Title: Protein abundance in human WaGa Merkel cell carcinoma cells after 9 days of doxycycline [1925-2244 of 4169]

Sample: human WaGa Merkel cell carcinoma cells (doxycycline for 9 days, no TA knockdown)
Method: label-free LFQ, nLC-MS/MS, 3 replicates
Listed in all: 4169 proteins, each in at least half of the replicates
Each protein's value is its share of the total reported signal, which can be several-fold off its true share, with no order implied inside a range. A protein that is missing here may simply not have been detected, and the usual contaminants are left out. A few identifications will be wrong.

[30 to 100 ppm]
Protein AAR2 homolog (AAR2); Alanine--tRNA ligase, mitochondrial (AARS2); ATP-binding cassette sub-family F member 2 (ABCF2); Putative protein-lysine deacylase ABHD14B (ABHD14B); Phosphatidylserine lipase ABHD16A (ABHD16A); Acetyl-CoA carboxylase 1 (ACACA); Short/branched chain specific acyl-CoA dehydrogenase, mitochondrial (ACADSB); Golgi resident protein GCP60 (ACBD3); Acyl-coenzyme A thioesterase 13 (ACOT13); Peroxisomal acyl-coenzyme A oxidase 1 (ACOX1); Long-chain-fatty-acid--CoA ligase 6 (ACSL6); Arf-GAP with GTPase, ANK repeat and PH domain-containing protein 3 (AGAP3); Aldehyde dehydrogenase family 16 member A1 (ALDH16A1); Succinate-semialdehyde dehydrogenase, mitochondrial (ALDH5A1); Serine/threonine-protein phosphatase 6 regulatory ankyrin repeat subunit A (ANKRD28); Annexin A4 (ANXA4); AP-1 complex subunit sigma-1A (AP1S1); AP-2 complex subunit alpha-1 (AP2A1); Apolipoprotein E (APOE); Rho GTPase-activating protein 35 (ARHGAP35); Damage-control phosphatase ARMT1 (ARMT1); Activating signal cointegrator 1 complex subunit 2 (ASCC2); Cysteine protease ATG4B (ATG4B); ATP synthase F(0) complex subunit e, mitochondrial (ATP5ME); V-type proton ATPase subunit G 2 (ATP6V1G2); B-cell CLL/lymphoma 7 protein family member A (BCL7A); Mitochondrial chaperone BCS1 (BCS1L).
BH3-interacting domain death agonist (BID); Ribosome biogenesis protein BOP1 (BOP1); Serine hydrolase BPHL (BPHL); Bromodomain-containing protein 2 (BRD2); Ribosome biogenesis protein BRX1 homolog (BRIX1); BRO1 domain-containing protein BROX (BROX); TATA-binding protein-associated factor 172 (BTAF1); Bystin (BYSL); Voltage-dependent calcium channel subunit alpha-2/delta-1 (CACNA2D1); Mitochondrial potassium channel (CCDC51); Coiled-coil domain-containing protein 6 (CCDC6); Cyclin-dependent kinase 9 (CDK9); Cyclin-dependent kinase inhibitor 1B (CDKN1B); CUGBP Elav-like family member 2 (CELF2); Craniofacial development protein 1 (CFDP1); Chromodomain-helicase-DNA-binding protein 3 (CHD3); Chitinase domain-containing protein 1 (CHID1); Charged multivesicular body protein 4a (CHMP4A); Charged multivesicular body protein 5 (CHMP5); CDGSH iron-sulfur domain-containing protein 2 (CISD2); Clustered mitochondria protein homolog (CLUH); COP9 signalosome complex subunit 8 (COPS8); 2-methoxy-6-polyprenyl-1,4-benzoquinol methylase, mitochondrial (COQ5); Coronin-2A (CORO2A); Oxygen-dependent coproporphyrinogen-III oxidase, mitochondrial (CPOX); Adapter molecule crk (CRK); Catenin alpha-2 (CTNNA2).
CTP synthase 2 (CTPS2); CXXC motif containing zinc binding protein (CZIB); Drebrin-like protein (DBNL); Dephospho-CoA kinase domain-containing protein (DCAKD); ATP-dependent RNA helicase DDX24 (DDX24); Probable ATP-dependent RNA helicase DDX27 (DDX27); Density-regulated protein (DENR); Derlin-1 (DERL1); Delta(24)-sterol reductase (DHCR24); Deoxyhypusine synthase (DHPS); Probable ATP-dependent RNA helicase DHX40 (DHX40); Protein diaphanous homolog 1 (DIAPH1); Death-inducer obliterator 1 (DIDO1); DnaJ homolog subfamily B member 11 (DNAJB11); DNA (cytosine-5)-methyltransferase 3A (DNMT3A); Cytoplasmic dynein 1 light intermediate chain 2 (DYNC1LI2); Proteasome adapter and scaffold protein ECM29 (ECPAS); EF-hand domain-containing protein D2 (EFHD2); EH domain-containing protein 1 (EHD1); Eukaryotic translation initiation factor 4 gamma 3 (EIF4G3); ER membrane protein complex subunit 2 (EMC2); ER membrane protein complex subunit 3 (EMC3); ERI1 exoribonuclease 3 (ERI3); Exocyst complex component 4 (EXOC4); Exosome complex component RRP4 (EXOSC2); Exosome complex component RRP41 (EXOSC4); Exosome complex component RRP46 (EXOSC5).
Glycosaminoglycan xylosylkinase (FAM20B); Protein FAM3C (FAM3C); Fanconi anemia group I protein (FANCI); Acidic fibroblast growth factor intracellular-binding protein (FIBP); Protein flightless-1 homolog (FLII); Flotillin-2 (FLOT2); Protein farnesyltransferase/geranylgeranyltransferase type-1 subunit alpha (FNTA); Protein furry homolog-like (FRYL); UAP56-interacting factor (FYTTD1); Lysosomal acid glucosylceramidase (GBA1); Gem-associated protein 5 (GEMIN5); Glucose-induced degradation protein 8 homolog (GID8); GRB10-interacting GYF protein 2 (GIGYF2); GEM-interacting protein (GMIP); Guanine nucleotide-binding protein G(q) subunit alpha (GNAQ); Glucosamine-6-phosphate deaminase 1 (GNPDA1); Golgi reassembly-stacking protein 2 (GORASP2); G protein-regulated inducer of neurite outgrowth 1 (GPRIN1); Glutamate-rich WD repeat-containing protein 1 (GRWD1); Glycogen synthase kinase-3 alpha (GSK3A); Transcription initiation factor IIB (GTF2B); General transcription factor 3C polypeptide 2 (GTF3C2); Haloacid dehalogenase-like hydrolase domain-containing protein 2 (HDHD2); Beta-hexosaminidase subunit alpha (HEXA); Huntingtin-interacting protein 1 (HIP1); Signal peptide peptidase (HM13); Heme oxygenase 2 (HMOX2).
Protein Hook homolog 1 (HOOK1); Hydroxysteroid dehydrogenase-like protein 2 (HSDL2); Heat shock factor protein 1 (HSF1); Heat shock 70 kDa protein 12A (HSPA12A); Heat shock 70 kDa protein 14 (HSPA14); Huntingtin (HTT); Isoamyl acetate-hydrolyzing esterase 1 homolog (IAH1); Insulin-degrading enzyme (IDE); Immunoglobulin superfamily member 8 (IGSF8); Integrator complex subunit 4 (INTS4); Importin-11 (IPO11); Immunity-related GTPase family Q protein (IRGQ); Inositol-3-phosphate synthase 1 (ISYNA1); Jupiter microtubule associated homolog 2 (JPT2); Alpha-ketoglutarate dehydrogenase component 4 (KGD4); Kinase D-interacting substrate of 220 kDa (KIDINS220); Kinesin light chain 2 (KLC2); Histone-lysine N-methyltransferase 2A (KMT2A); Endoribonuclease LACTB2 (LACTB2); Lysosome-associated membrane glycoprotein 2 (LAMP2); Ribosomal biogenesis protein LAS1L (LAS1L); LIM and SH3 domain protein 1 (LASP1); Protein lin-7 homolog C (LIN7C); Lysophospholipid acyltransferase 5 (LPCAT3); Leucine-rich repeat-containing protein 40 (LRRC40); Leucine-rich repeat-containing protein 57 (LRRC57); Protein LSM14 homolog B (LSM14B).
U6 snRNA-associated Sm-like protein LSm7 (LSM7); Lanosterol synthase (LSS); Acyl-protein thioesterase 1 (LYPLA1); Cation-dependent mannose-6-phosphate receptor (M6PR); Microtubule-actin cross-linking factor 1, isoforms 1/2/3/4/5 (MACF1); Dolichyl-diphosphooligosaccharide--protein glycosyltransferase subunit MAGT1 (MAGT1); m-AAA protease-interacting protein 1, mitochondrial (MAIP1); Mitogen-activated protein kinase 14 (MAPK14); E3 ubiquitin-protein ligase MARCHF5 (MARCHF5); MAP/microtubule affinity-regulating kinase 3 (MARK3); Malonyl-CoA-acyl carrier protein transacylase, mitochondrial (MCAT); Methylcrotonoyl-CoA carboxylase subunit alpha, mitochondrial (MCCC1); Mediator of RNA polymerase II transcription subunit 23 (MED23); Methionine aminopeptidase 1 (METAP1); Mitofusin-2 (MFN2); DNA mismatch repair protein Mlh1 (MLH1); Mitochondrial pyruvate carrier 2 (MPC2); Mannose-P-dolichol utilization defect 1 protein (MPDU1); Mannose-6-phosphate isomerase (MPI); Maestro heat-like repeat-containing protein family member 1 (MROH1); Large ribosomal subunit protein uL1m (MRPL1); Large ribosomal subunit protein uL3m (MRPL3); Large ribosomal subunit protein uL29m (MRPL47); Small ribosomal subunit protein mS23 (MRPS23); Small ribosomal subunit protein mS27 (MRPS27); Large ribosomal subunit protein mL65 (MRPS30); Small ribosomal subunit protein mS34 (MRPS34).
Small ribosomal subunit protein mS35 (MRPS35); DNA mismatch repair protein Msh3 (MSH3); Poly(A) RNA polymerase, mitochondrial (MTPAP); Metaxin-2 (MTX2); E3 ubiquitin-protein ligase MYCBP2 (MYCBP2); Unconventional myosin-XIX (MYO19); Gamma-soluble NSF attachment protein (NAPG); Condensin complex subunit 2 (NCAPH); Nuclear receptor corepressor 1 (NCOR1); Nicastrin (NCSTN); NADH dehydrogenase [ubiquinone] 1 alpha subcomplex subunit 5 (NDUFA5); NADH dehydrogenase [ubiquinone] 1 alpha subcomplex subunit 8 (NDUFA8); NADH dehydrogenase [ubiquinone] iron-sulfur protein 5 (NDUFS5); NIF3-like protein 1 (NIF3L1); Nipped-B-like protein (NIPBL); Protein NipSnap homolog 3A (NIPSNAP3A); Nucleolar complex protein 4 homolog (NOC4L); Neuroplastin (NPTN); Nurim (NRM); Sterol-4-alpha-carboxylate 3-dehydrogenase, decarboxylating (NSDHL); Nucleobindin-1 (NUCB1); ADP-ribose pyrophosphatase, mitochondrial (NUDT9); 2'-5'-oligoadenylate synthase 3 (OAS3); Protein O-GlcNAcase (OGA); Origin recognition complex subunit 3 (ORC3); Paralemmin-1 (PALM); Protein PBDC1 (PBDC1).
mRNA (2'-O-methyladenosine-N(6)-)-methyltransferase (PCIF1); Pyruvate dehydrogenase phosphatase regulatory subunit, mitochondrial (PDPR); Prefoldin subunit 1 (PFDN1); Profilin-2 (PFN2); Phosphoacetylglucosamine mutase (PGM3); PHD finger protein 3 (PHF3); PHD finger protein 6 (PHF6); PH-interacting protein (PHIP); Phytanoyl-CoA hydroxylase-interacting protein-like (PHYHIPL); Phosphatidylinositol 5-phosphate 4-kinase type-2 gamma (PIP4K2C); Plakophilin-3 (PKP3); Putative phospholipase B-like 2 (PLBD2); Plexin-B2 (PLXNB2); Protein PML (PML); Bifunctional polynucleotide phosphatase/kinase (PNKP); DNA polymerase epsilon subunit 3 (POLE3); DNA-directed RNA polymerase II subunit RPB3 (POLR2C); DNA-directed RNA polymerase II subunit RPB7 (POLR2G); Liprin-alpha-1 (PPFIA1); Peptidyl-prolyl cis-trans isomerase F, mitochondrial (PPIF); Protein phosphatase 1B (PPM1B); Polyglutamine-binding protein 1 (PQBP1); Protein regulator of cytokinesis 1 (PRC1); Lysosomal Pro-X carboxypeptidase (PRCP); Guanine nucleotide-exchange factor SEC12 (PREB); Pre-mRNA-splicing factor 38B (PRPF38B); Phosphoribosyltransferase domain-containing protein 1 (PRTFDC1).
Focal adhesion kinase 1 (PTK2); Pumilio homolog 1 (PUM1); Periodic tryptophan protein 2 homolog (PWP2); Pyrroline-5-carboxylate reductase 2 (PYCR2); Queuosine 5'-phosphate N-glycosylase/hydrolase (QNG1); Transcriptional regulator QRICH1 (QRICH1); Ras-related protein Rab-1A (RAB1A); Ras-related protein Rab-27A (RAB27A); Rab-3A-interacting protein (RAB3IP); Ras-related protein Rab-5A (RAB5A); Ral GTPase-activating protein subunit alpha-1 (RALGAPA1); Ral GTPase-activating protein subunit beta (RALGAPB); Probable arginine--tRNA ligase, mitochondrial (RARS2); RNA-binding protein 15 (RBM15); Pre-mRNA-splicing factor RBM22 (RBM22); Reticulocalbin-2 (RCN2); Retinol dehydrogenase 14 (RDH14); Replication factor C subunit 1 (RFC1); Chaperone Ric-8A (RIC8A); Regulator of microtubule dynamics protein 1 (RMDN1); Ribonuclease H2 subunit B (RNASEH2B); RNA polymerase II-associated protein 3 (RPAP3); Ribulose-phosphate 3-epimerase (RPE); Large ribosomal subunit protein eL43 (RPL37A); Small ribosomal subunit protein uS14 (RPS29); RRP12-like protein (RRP12); Histone deacetylase complex subunit SAP18 (SAP18).
Protein strawberry notch homolog 1 (SBNO1); Epimerase family protein SDR39U1 (SDR39U1); Protein transport protein Sec24D (SEC24D); Endophilin-A2 (SH3GL1); Endophilin-B2 (SH3GLB2); NAD-dependent protein deacetylase sirtuin-2 (SIRT2); Neutral amino acid transporter A (SLC1A4); Mitochondrial adenyl nucleotide antiporter SLC25A24 (SLC25A24); Large neutral amino acids transporter small subunit 1 (SLC7A5); SAFB-like transcription modulator (SLTM); Mothers against decapentaplegic homolog 1 (SMAD1); Stromal membrane-associated protein 1 (SMAP1); Survival motor neuron protein (SMN1); Survival of motor neuron-related-splicing factor 30 (SMNDC1); U4/U6.U5 small nuclear ribonucleoprotein 27 kDa protein (SNRNP27); U2 small nuclear ribonucleoprotein B'' (SNRPB2); Sorting nexin-2 (SNX2); Sorting nexin-27 (SNX27); Sorting nexin-3 (SNX3); Sorting nexin-5 (SNX5); Signal peptidase complex subunit 3 (SPCS3); Serine palmitoyltransferase 1 (SPTLC1); Serine palmitoyltransferase 2 (SPTLC2); Serine/threonine-protein kinase 17B (STK17B); Striatin-3 (STRN3); Syntaxin-12 (STX12); Syntaxin-1A (STX1A).
Syntaxin-5 (STX5); Syntaxin-7 (STX7); Inactive C-alpha-formylglycine-generating enzyme 2 (SUMF2); ATP-dependent RNA helicase SUPV3L1, mitochondrial (SUPV3L1); TBC1 domain family member 15 (TBC1D15); Tubulin-specific chaperone E (TBCE); FAST kinase domain-containing protein 4 (TBRG4); TRPM8 channel-associated factor 1 (TCAF1); Tudor and KH domain-containing protein (TDRKH); Tuftelin-interacting protein 11 (TFIP11); Thymocyte nuclear protein 1 (THYN1); Mitochondrial import inner membrane translocase subunit Tim8 A (TIMM8A); Complex I assembly factor TIMMDC1, mitochondrial (TIMMDC1); Translation machinery-associated protein 16 (TMA16); Voltage-gated monoatomic cation channel TMEM109 (TMEM109); Transmembrane protein 11, mitochondrial (TMEM11); Transmembrane protein 205 (TMEM205); DNA topoisomerase 3-alpha (TOP3A); Tropomyosin alpha-1 chain (TPM1); Tropomyosin beta chain (TPM2); Trafficking protein particle complex subunit 3 (TRAPPC3); Transcription intermediary factor 1-alpha (TRIM24); E3 ubiquitin-protein ligase TRIP12 (TRIP12); Telomerase RNA component interacting RNase (TRIR); Multifunctional methyltransferase subunit TRM112-like protein (TRMT112); Tumor susceptibility gene 101 protein (TSG101); Ubiquitin-conjugating enzyme E2 S (UBE2S).
Ubiquitin domain-containing protein UBFD1 (UBFD1); E3 ubiquitin-protein ligase UBR5 (UBR5); UBX domain-containing protein 4 (UBXN4); Ubiquitin recognition factor in ER-associated degradation protein 1 (UFD1); Ubiquitin-fold modifier 1 (UFM1); Regulator of nonsense transcripts 2 (UPF2); Cytochrome b-c1 complex subunit 8 (UQCRQ); Ubiquitin carboxyl-terminal hydrolase 11 (USP11); Ubiquitin carboxyl-terminal hydrolase 22 (USP22); Vacuolar protein-sorting-associated protein 25 (VPS25); Vacuolar protein sorting-associated protein 26B (VPS26B); von Willebrand factor A domain-containing protein 5B2 (VWA5B2); Wings apart-like protein homolog (WAPL); WD repeat and FYVE domain-containing protein 1 (WDFY1); WD repeat-containing protein 11 (WDR11); Ribosome biogenesis protein WDR12 (WDR12); WD repeat-containing protein 48 (WDR48); Xaa-Pro aminopeptidase 1 (XPNPEP1); Tyrosine--tRNA ligase, mitochondrial (YARS2); Zinc finger CCCH domain-containing protein 15 (ZC3H15); Zinc finger CCCH domain-containing protein 4 (ZC3H4); Zinc finger protein 148 (ZNF148); E3 ubiquitin-protein ligase ZNF598 (ZNF598).